CSNK2B Casein kinase II subunit beta in Sus scrofa [P67872]

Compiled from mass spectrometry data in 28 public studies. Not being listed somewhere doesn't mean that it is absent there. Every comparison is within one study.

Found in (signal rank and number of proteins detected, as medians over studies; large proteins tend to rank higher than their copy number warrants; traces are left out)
sperm — no. 200 of 1700 (1 study)
sperm — no. 240 of 1800 (1 study)
IPEC-J2 cells — no. 570 of 2000 (1 study)
oocytes — no. 580 of 1700 (1 study)
WSL cells — no. 820 of 3300 (2 studies, 750 to 880)
IPEC-J2 cells (Sus scrofa with Salmonella enterica) — no. 690 of 2100 (1 study)
anterior pituitary cells — no. 1300 of 6400 (1 study)
muscle satellite cells — no. 850 of 2700 (1 study)
proximal colon — no. 980 of 3500 (1 study)
cecum — no. 1100 of 3500 (1 study)
pancreatic ductal organoids — no. 1600 of 8300 (1 study)
lung — no. 1300 of 4600 (1 study)
pancreas — no. 1500 of 6500 (2 studies, 1500 to 1600)
jejunum — no. 1100 of 3500 (1 study)
distal colon — no. 1100 of 3200 (1 study)
cerebral cortex — no. 1400 of 4600 (1 study)
liver — no. 1700 of 5600 (1 study)
duodenum — no. 1400 of 3500 (1 study)
right ventricle — no. 1700 of 5000 (1 study)
caudate nucleus — no. 1700 of 5100 (1 study)
left ventricle — no. 1700 of 5000 (1 study)
peripheral blood mononuclear cells — no. 1300 of 2800 (1 study)
lung — no. 1600 of 4200 (2 studies, 1200 to 2000)
glomerulus — no. 920 of 1400 (1 study)
adenohypophysis — no. 1300 of 2600 (1 study)
airway leukocytes — no. 1300 of 2400 (1 study)
left atrium — no. 1900 of 5200 (1 study)
right atrium — no. 1900 of 5200 (1 study)
stomach pylorus — no. 1400 of 3000 (1 study)
ileum — no. 1500 of 3300 (1 study)
lung lower lobe — no. 1500 of 3200 (1 study)
lung upper lobe — no. 1500 of 2900 (1 study)
skeletal muscle — no. 1600 of 3000 (1 study)
breast — no. 1300 of 2200 (1 study)
endometrium — no. 2200 of 5100 (1 study)
heart left ventricle — no. 2300 of 3500 (1 study)
granulosa cells — no. 2500 of 4300 (1 study)
longissimus dorsi muscle — no. 2900 of 5100 (1 study)